== 4-hydroxythreonine-4-phosphate dehydrogenase (BP2789) in Bordetella pertussis ==

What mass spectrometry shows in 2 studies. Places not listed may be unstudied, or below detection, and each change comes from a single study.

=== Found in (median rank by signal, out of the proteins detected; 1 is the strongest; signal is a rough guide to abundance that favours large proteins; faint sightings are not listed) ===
* cultured cells [rank 1300 of 2300 (1 study)]

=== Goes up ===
* hfq deletion vs wild type, both in iron-replete medium [Bordetella pertussis Tohama I cultured in Steiner-Scholte medium]: quantified only in hfq mutant iron-replete (n=4)

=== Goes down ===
* hfq deletion vs wild type, both in iron-depleted medium [Bordetella pertussis Tohama I cultured in Steiner-Scholte medium]: 2.5x (n=4)